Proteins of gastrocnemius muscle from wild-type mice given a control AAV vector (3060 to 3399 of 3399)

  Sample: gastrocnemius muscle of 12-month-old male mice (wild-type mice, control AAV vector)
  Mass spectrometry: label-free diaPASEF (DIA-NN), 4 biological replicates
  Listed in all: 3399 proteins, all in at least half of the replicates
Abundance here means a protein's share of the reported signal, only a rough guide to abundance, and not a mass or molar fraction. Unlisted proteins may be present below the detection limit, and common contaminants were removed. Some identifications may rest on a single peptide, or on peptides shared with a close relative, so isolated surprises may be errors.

  Dennd1c — 8.6 ppm, detected in 2 of 4
  Cd82 — 8.6 ppm
  Chm — 8.6 ppm, detected in 3 of 4
  Rbm14 — 8.6 ppm
  Surf1 — 8.6 ppm
  Uaca — 8.5 ppm
  Rxra — 8.5 ppm
  Cttn — 8.5 ppm
  Asb10 — 8.5 ppm
  Lipt1 — 8.5 ppm
  Thrap3 — 8.5 ppm
  Cadm3 — 8.5 ppm
  Clasp2 — 8.4 ppm
  Azgp1 — 8.4 ppm
  Tubb4a — 8.4 ppm, detected in 3 of 4
  Eif4ebp2 — 8.4 ppm
  Rangap1 — 8.4 ppm, detected in 3 of 4
  Chmp1a — 8.4 ppm, detected in 2 of 4
  Gar1 — 8.3 ppm, detected in 3 of 4
  Cab39l — 8.3 ppm, detected in 3 of 4
  Agfg2 — 8.3 ppm, detected in 3 of 4
  Scd1 — 8.3 ppm, detected in 3 of 4
  Vps53 — 8.3 ppm
  Pithd1 — 8.3 ppm, detected in 2 of 4
  Aox1 — 8.2 ppm
  C4b — 8.2 ppm
  Aldh3a1/Aldh3a2 — 8.2 ppm, detected in 3 of 4
  Stat3 — 8.2 ppm
  Sub1 — 8.2 ppm, detected in 3 of 4
  Ptrhd1 — 8.2 ppm, detected in 2 of 4
  Arhgdib — 8.2 ppm
  Sec31a — 8.2 ppm, detected in 2 of 4
  Abcb1a — 8.1 ppm
  Manf — 8.1 ppm, detected in 3 of 4
  Yif1b — 8.1 ppm
  Szrd1 — 8 ppm
  Gnl1 — 8 ppm, detected in 3 of 4
  Nhp2 — 8 ppm
  Nudcd2 — 8 ppm
  Mapk3 — 8 ppm, detected in 3 of 4
  Dis3 — 8 ppm
  Erlin1 — 7.9 ppm
  Phlda3 — 7.9 ppm, detected in 3 of 4
  Vps35l — 7.9 ppm, detected in 3 of 4
  Fau — 7.9 ppm, detected in 3 of 4
  Rab9a — 7.9 ppm
  Ces2c — 7.8 ppm, detected in 2 of 4
  Pex16 — 7.8 ppm
  Mthfd2l — 7.8 ppm, detected in 3 of 4
  Supv3l1 — 7.8 ppm, detected in 3 of 4
  Cask — 7.8 ppm, detected in 3 of 4
  Pfkp — 7.8 ppm, detected in 3 of 4
  Mrpl14 — 7.7 ppm
  Cox7a2l — 7.7 ppm
  Tbx15 — 7.7 ppm, detected in 3 of 4
  Trappc12 — 7.7 ppm, detected in 3 of 4
  Cad — 7.7 ppm
  Cpeb3/Cpeb2 — 7.7 ppm
  Get4 — 7.7 ppm, detected in 3 of 4
  Mvb12b — 7.6 ppm, detected in 2 of 4
  Galk1 — 7.6 ppm, detected in 2 of 4
  Nop58 — 7.6 ppm
  Nxf1 — 7.5 ppm
  Lsm4 — 7.5 ppm, detected in 2 of 4
  Dab2 — 7.5 ppm, detected in 3 of 4
  Cd151 — 7.5 ppm
  Slfn5 — 7.5 ppm, detected in 3 of 4
  Eif2b4 — 7.4 ppm, detected in 3 of 4
  Prodh — 7.4 ppm, detected in 2 of 4
  Gorasp2 — 7.4 ppm
  Psmg4 — 7.4 ppm
  Abca9 — 7.4 ppm
  Mrc1 — 7.4 ppm, detected in 3 of 4
  Pyurf — 7.4 ppm, detected in 2 of 4
  Shpk — 7.4 ppm, detected in 2 of 4
  Lamtor5 — 7.3 ppm
  Mtap — 7.3 ppm
  Rbm39 — 7.3 ppm, detected in 3 of 4
  Pmp2 — 7.3 ppm, detected in 2 of 4
  Ctbs — 7.3 ppm, detected in 3 of 4
  Pgap1 — 7.2 ppm, detected in 3 of 4
  Inpp1 — 7.2 ppm
  Pex7 — 7.2 ppm, detected in 3 of 4
  Sumf2 — 7.2 ppm, detected in 3 of 4
  Tcerg1 — 7.2 ppm, detected in 3 of 4
  Ciapin1 — 7.2 ppm, detected in 3 of 4
  Vps26c — 7.2 ppm
  Ndufaf7 — 7.2 ppm
  Cd55 — 7.1 ppm, detected in 2 of 4
  Ube4a — 7.1 ppm, detected in 3 of 4
  Tmem63b — 7.1 ppm
  Mrps9 — 7 ppm
  Rpl37a — 7 ppm, detected in 2 of 4
  Commd4 — 7 ppm
  Pecr — 7 ppm, detected in 3 of 4
  Wdr44 — 7 ppm, detected in 2 of 4
  Snx1 — 7 ppm, detected in 3 of 4
  Ube3c — 6.9 ppm
  Nanp — 6.9 ppm
  Arrb1 — 6.9 ppm
  Atg4a — 6.9 ppm, detected in 3 of 4
  Lmod2 — 6.9 ppm, detected in 2 of 4
  Acp2 — 6.9 ppm
  Iscu — 6.9 ppm
  Hdhd3 — 6.9 ppm, detected in 2 of 4
  Gcat — 6.8 ppm
  Kdelr1 — 6.8 ppm
  Ncdn — 6.8 ppm, detected in 2 of 4
  Q8WUR0 (Protein C19orf12 homolog) — 6.7 ppm
  Cyp4b1 — 6.7 ppm, detected in 3 of 4
  Mms19 — 6.7 ppm, detected in 3 of 4
  Pip4k2c — 6.7 ppm, detected in 3 of 4
  Mapda — 6.6 ppm, detected in 3 of 4
  Dapk2 — 6.5 ppm, detected in 3 of 4
  Sacs — 6.5 ppm
  Ddrgk1 — 6.5 ppm, detected in 2 of 4
  Septin4 — 6.5 ppm
  Swap70 — 6.5 ppm, detected in 2 of 4
  Gbp2 — 6.5 ppm
  Daglb — 6.4 ppm
  Arhgap10 — 6.4 ppm, detected in 2 of 4
  Mad2l1bp — 6.4 ppm, detected in 3 of 4
  Sirt3 — 6.4 ppm
  Ik — 6.4 ppm, detected in 2 of 4
  Arrdc1 — 6.4 ppm, detected in 3 of 4
  Timm10b — 6.3 ppm, detected in 3 of 4
  Klhl22 — 6.3 ppm
  Swi5 — 6.3 ppm, detected in 2 of 4
  Pnkp — 6.3 ppm, detected in 3 of 4
  Dpm1 — 6.3 ppm, detected in 2 of 4
  Gnpat — 6.3 ppm, detected in 2 of 4
  Klkb1 — 6.3 ppm
  Ncstn — 6.3 ppm, detected in 3 of 4
  Nfix — 6.3 ppm
  Cd93 — 6.2 ppm
  Ddx42 — 6.2 ppm, detected in 3 of 4
  C5 — 6.2 ppm
  Uba2 — 6.1 ppm
  Rxrg — 6.1 ppm, detected in 3 of 4
  Afg1l — 6.1 ppm, detected in 3 of 4
  Dus3l — 6.1 ppm
  Bola2 — 6.1 ppm
  Dbnl — 6 ppm, detected in 3 of 4
  Bnip2/Atcay — 6 ppm, detected in 3 of 4
  Ddhd2 — 6 ppm, detected in 3 of 4
  Podn — 6 ppm, detected in 3 of 4
  Srsf2 — 6 ppm, detected in 3 of 4
  Commd7 — 6 ppm
  Dennd4c — 6 ppm
  Cbx1 — 6 ppm, detected in 3 of 4
  Tm9sf2 — 5.9 ppm
  Guf1 — 5.9 ppm, detected in 3 of 4
  Denr — 5.9 ppm
  Rhog — 5.9 ppm, detected in 3 of 4
  Lyplal1 — 5.8 ppm
  Chchd1 — 5.8 ppm
  Uqcc5 — 5.7 ppm, detected in 3 of 4
  Ubxn4 — 5.7 ppm
  P01631 (Ig kappa chain V-II region 26-10) — 5.6 ppm, detected in 2 of 4
  Tmem214 — 5.6 ppm, detected in 3 of 4
  Scgb2b2 — 5.6 ppm, detected in 2 of 4
  Gdpgp1 — 5.6 ppm
  Slc16a10 — 5.5 ppm, detected in 2 of 4
  Cdc5l — 5.5 ppm, detected in 3 of 4
  Exog — 5.5 ppm, detected in 3 of 4
  Srp14 — 5.5 ppm
  Ube2z — 5.5 ppm, detected in 2 of 4
  Purb — 5.5 ppm
  Atp6v1g1 — 5.5 ppm, detected in 2 of 4
  Exoc2 — 5.4 ppm
  Ddx18 — 5.4 ppm, detected in 3 of 4
  Mrps6 — 5.4 ppm, detected in 3 of 4
  Scamp2 — 5.3 ppm
  Wdsub1 — 5.3 ppm, detected in 3 of 4
  Vcan — 5.3 ppm, detected in 3 of 4
  Ufl1 — 5.3 ppm
  Col14a1 — 5.3 ppm, detected in 3 of 4
  Exosc4 — 5.2 ppm
  Eef1akmt1 — 5.2 ppm, detected in 3 of 4
  Kif13a — 5.2 ppm
  Hdgfl3 — 5.2 ppm, detected in 2 of 4
  Hlcs — 5.2 ppm
  Vps37c — 5.1 ppm, detected in 3 of 4
  Lrrc14b — 5.1 ppm, detected in 2 of 4
  Chchd6 — 5.1 ppm, detected in 2 of 4
  Dnajb1 — 5 ppm, detected in 3 of 4
  P01660 (Ig kappa chain V-III region PC 3741/TEPC 111) — 5 ppm, detected in 3 of 4
  B4galt7 — 5 ppm, detected in 2 of 4
  Srm — 4.8 ppm, detected in 2 of 4
  Tbl2 — 4.8 ppm
  Ilvbl — 4.8 ppm, detected in 2 of 4
  Abr/Bcr — 4.8 ppm, detected in 3 of 4
  Slc30a9 — 4.8 ppm, detected in 3 of 4
  Dynlt1 — 4.7 ppm
  Pacs2 — 4.6 ppm, detected in 2 of 4
  Saa4 — 4.6 ppm
  Niban2 — 4.6 ppm, detected in 2 of 4
  Slc25a24 — 4.6 ppm, detected in 2 of 4
  Agbl1 — 4.6 ppm, detected in 2 of 4
  Phgdh — 4.6 ppm, detected in 2 of 4
  Sarnp — 4.5 ppm, detected in 2 of 4
  Nt5e — 4.5 ppm, detected in 2 of 4
  Cops9 — 4.5 ppm, detected in 3 of 4
  Apoc3 — 4.5 ppm, detected in 2 of 4
  Hacd3 — 4.5 ppm, detected in 3 of 4
  Slc4a1 — 4.5 ppm, detected in 2 of 4
  Pcnt — 4.5 ppm
  P01644 (Ig kappa chain V-V region HP R16.7) — 4.4 ppm, detected in 2 of 4
  Thnsl1 — 4.4 ppm, detected in 2 of 4
  Optn — 4.4 ppm, detected in 2 of 4
  Ccdc127 — 4.4 ppm
  Mrps16 — 4.4 ppm, detected in 2 of 4
  Adissp — 4.4 ppm, detected in 3 of 4
  Sparc — 4.3 ppm, detected in 2 of 4
  Dnajc8 — 4.3 ppm, detected in 2 of 4
  Tmem222 — 4.3 ppm, detected in 2 of 4
  Aga — 4.3 ppm
  Mettl22 — 4.2 ppm, detected in 3 of 4
  Apod — 4.2 ppm, detected in 2 of 4
  Dars2 — 4.2 ppm, detected in 2 of 4
  Scyl2 — 4.2 ppm, detected in 3 of 4
  Atg7 — 4.1 ppm, detected in 2 of 4
  Nmnat1 — 4.1 ppm
  Cd44 — 4.1 ppm, detected in 3 of 4
  Pnn — 4.1 ppm
  Polr2h — 4.1 ppm, detected in 3 of 4
  Plxna1 — 4.1 ppm, detected in 3 of 4
  Gsta3 — 4.1 ppm, detected in 2 of 4
  Ppp6r1 — 4 ppm
  Slc44a1 — 3.9 ppm, detected in 3 of 4
  Cox16 — 3.9 ppm, detected in 2 of 4
  Fmo2 — 3.8 ppm, detected in 2 of 4
  Birc6 — 3.8 ppm
  Seh1l — 3.7 ppm, detected in 3 of 4
  Pde4dip — 3.6 ppm, detected in 2 of 4
  Ndc1 — 3.6 ppm, detected in 3 of 4
  Sort1 — 3.6 ppm, detected in 2 of 4
  Amy2a5 — 3.6 ppm, detected in 2 of 4
  Cnrip1 — 3.6 ppm, detected in 3 of 4
  Armc6 — 3.6 ppm, detected in 2 of 4
  Ap4e1 — 3.6 ppm, detected in 2 of 4
  Top2a/Top2b — 3.5 ppm, detected in 2 of 4
  Nudt15 — 3.5 ppm, detected in 2 of 4
  Sgpl1 — 3.5 ppm
  Alg11 — 3.5 ppm, detected in 2 of 4
  Galnt10 — 3.5 ppm, detected in 2 of 4
  Micos10 — 3.4 ppm, detected in 2 of 4
  Mss51 — 3.4 ppm, detected in 2 of 4
  Higd1a — 3.4 ppm, detected in 2 of 4
  Irgq — 3.3 ppm, detected in 2 of 4
  Ap4b1 — 3.3 ppm, detected in 2 of 4
  Micu1 — 3.3 ppm, detected in 2 of 4
  Cmtr1 — 3.3 ppm, detected in 3 of 4
  Stx8 — 3.3 ppm, detected in 2 of 4
  Golt1b — 3.3 ppm, detected in 3 of 4
  Tapbp — 3.2 ppm, detected in 2 of 4
  Ranbp3 — 3.2 ppm, detected in 2 of 4
  Pglyrp2 — 3.2 ppm, detected in 2 of 4
  Slc7a8 — 3.2 ppm
  Mrpl34 — 3.2 ppm, detected in 2 of 4
  Mrps15 — 3.2 ppm, detected in 3 of 4
  Nop56 — 3.1 ppm, detected in 3 of 4
  Wfdc1 — 3.1 ppm, detected in 3 of 4
  Esam — 3.1 ppm, detected in 2 of 4
  Grk2 — 3.1 ppm, detected in 2 of 4
  Mme — 3.1 ppm, detected in 2 of 4
  Gng12 — 3 ppm, detected in 3 of 4
  Coro1b — 3 ppm, detected in 3 of 4
  Ebp — 2.9 ppm, detected in 2 of 4
  Dph5 — 2.9 ppm, detected in 2 of 4
  Pkn1 — 2.9 ppm, detected in 2 of 4
  Sik3 — 2.9 ppm, detected in 2 of 4
  Cdc73 — 2.9 ppm, detected in 3 of 4
  Mrps5 — 2.8 ppm, detected in 2 of 4
  Dcaf7 — 2.8 ppm, detected in 2 of 4
  Epb41l3 — 2.8 ppm, detected in 2 of 4
  Nsdhl — 2.8 ppm, detected in 2 of 4
  Igfals — 2.8 ppm, detected in 3 of 4
  Dnajc30 — 2.8 ppm, detected in 2 of 4
  Ddo — 2.7 ppm, detected in 2 of 4
  Mtmr9 — 2.7 ppm, detected in 2 of 4
  Igfbp7 — 2.7 ppm, detected in 2 of 4
  Rilp — 2.7 ppm, detected in 2 of 4
  Golga4 — 2.7 ppm, detected in 3 of 4
  P01786 (Ig heavy chain V region MOPC 47A) — 2.7 ppm, detected in 2 of 4
  Hspa4l — 2.6 ppm, detected in 2 of 4
  Dnajc2 — 2.6 ppm, detected in 2 of 4
  Pym1 — 2.6 ppm, detected in 2 of 4
  Col3a1 — 2.6 ppm, detected in 3 of 4
  Itfg1 — 2.5 ppm, detected in 2 of 4
  Tars2 — 2.5 ppm, detected in 2 of 4
  Gnai1/Gnai2/Gnai3 — 2.5 ppm, detected in 2 of 4
  Ppm1j — 2.5 ppm, detected in 2 of 4
  Ap3d1 — 2.5 ppm, detected in 2 of 4
  Plcb3 — 2.5 ppm, detected in 2 of 4
  Sugp2 — 2.5 ppm, detected in 2 of 4
  Znf207 — 2.5 ppm, detected in 2 of 4
  Gipc1 — 2.4 ppm, detected in 2 of 4
  Exoc6 — 2.4 ppm, detected in 2 of 4
  Ppp1r14c — 2.3 ppm, detected in 2 of 4
  Ric8a — 2.3 ppm, detected in 2 of 4
  Klc4 — 2.3 ppm, detected in 2 of 4
  Nfia — 2.3 ppm, detected in 2 of 4
  Plin5 — 2.3 ppm, detected in 2 of 4
  Mon1a — 2.3 ppm, detected in 2 of 4
  Mtif2 — 2.3 ppm, detected in 3 of 4
  Adcy9 — 2.3 ppm, detected in 2 of 4
  Cybc1 — 2.2 ppm, detected in 2 of 4
  Neurl2 — 2.2 ppm, detected in 2 of 4
  Gmppa — 2.2 ppm, detected in 2 of 4
  C1s1 — 2.2 ppm, detected in 2 of 4
  Chd4 — 2.2 ppm, detected in 2 of 4
  Dnajc5 — 2.1 ppm, detected in 2 of 4
  Atxn10 — 2.1 ppm, detected in 2 of 4
  Mecom — 1.9 ppm, detected in 2 of 4
  Mcfd2 — 1.9 ppm, detected in 2 of 4
  Phyh — 1.8 ppm, detected in 2 of 4
  P01670 (Ig kappa chain V-III region PC 6684) — 1.8 ppm, detected in 2 of 4
  Golga5 — 1.8 ppm, detected in 2 of 4
  Stat6 — 1.8 ppm, detected in 3 of 4
  Pcid2 — 1.8 ppm, detected in 3 of 4
  Mbl2 — 1.7 ppm, detected in 2 of 4
  Cox7c — 1.7 ppm, detected in 2 of 4
  Uqcc4 — 1.7 ppm, detected in 2 of 4
  C9 — 1.6 ppm, detected in 2 of 4
  Tceal5 — 1.6 ppm, detected in 2 of 4
  Gns — 1.6 ppm, detected in 3 of 4
  Csad — 1.5 ppm, detected in 2 of 4
  Nucb2 — 1.4 ppm, detected in 2 of 4
  Dctpp1 — 1.3 ppm, detected in 2 of 4
  Prmt7 — 1.3 ppm, detected in 2 of 4
  Tprkb — 1.3 ppm, detected in 2 of 4
  Osbpl6 — 1.1 ppm, detected in 2 of 4
  Arid1a — 1.1 ppm, detected in 2 of 4
  Ubr2 — 1.1 ppm, detected in 2 of 4
  Map1a — 0.95 ppm, detected in 2 of 4
  C8a — 0.94 ppm, detected in 2 of 4
  Epn2 — 0.84 ppm, detected in 2 of 4
  Sema7a — 0.62 ppm, detected in 2 of 4
  Plcl2 — 0.24 ppm, detected in 2 of 4